# CFM2 (CRM-domain containing factor CFM2, chloroplastic) in Arabidopsis thaliana

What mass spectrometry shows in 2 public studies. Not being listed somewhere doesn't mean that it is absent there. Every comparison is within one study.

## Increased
- gun1-101 clpc1 double mutant (20 days) vs wild type (11 days) [seedlings of Arabidopsis thaliana Col-0]: 1.7x (n=3)

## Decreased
- carbon starvation vs control with carbon [Arabidopsis thaliana Col-0 plants]: quantified only in control (n=4)
- nitrogen starvation vs control with nitrogen [Arabidopsis thaliana Col-0 plants]: quantified only in control (n=4)
- carbon starvation vs control with carbon, in atg5 knockout [Arabidopsis thaliana plants]: 1.6x (n=4)
- nitrogen starvation vs control with nitrogen, in atg5 knockout [Arabidopsis thaliana plants]: quantified only in atg5 control (n=4)
- carbon starvation vs control with carbon, in atg7 knockout [Arabidopsis thaliana plants]: quantified only in atg7 control (n=4)